**CUL2 (Cullin 2), Sus scrofa**

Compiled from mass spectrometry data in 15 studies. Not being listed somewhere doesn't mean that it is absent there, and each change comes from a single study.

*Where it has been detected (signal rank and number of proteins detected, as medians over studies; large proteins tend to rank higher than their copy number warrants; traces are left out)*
caudate nucleus  #1200 of 5100 (1 study)
anterior pituitary cells  #1600 of 6400 (1 study)
cerebral cortex  #1600 of 4600 (1 study)
longissimus dorsi muscle  #1700 of 5100 (1 study)
left atrium  #1800 of 5200 (1 study)
pancreatic ductal organoids  #2200 of 8300 (1 study)
right atrium  #1800 of 5200 (1 study)
left ventricle  #1800 of 5000 (1 study)
endometrium  #1900 of 5100 (1 study)
right ventricle  #2000 of 5000 (1 study)
skeletal muscle  #1600 of 3000 (1 study)
lung  #2400 of 6100 (1 study)
pancreas  #2700 of 6500 (2 studies, 2400 to 3000)
jejunum  #2000 of 3500 (1 study)
lung lower lobe  #2100 of 3200 (1 study)
liver  #2800 of 5600 (1 study)
ileum  #2200 of 3300 (1 study)
lung  #2600 of 4600 (1 study)
duodenum  #2400 of 3500 (1 study)
heart left ventricle  #2400 of 3500 (1 study)

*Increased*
longissimus dorsi muscle of large-body Lijiang pigs | 6 months vs 0 months old, large-body Lijiang pigs | 1.8× (n=3)
longissimus dorsi muscle of small-body Lijiang pigs | 6 months vs 0 months old, small-body Lijiang pigs | 2× (n=3)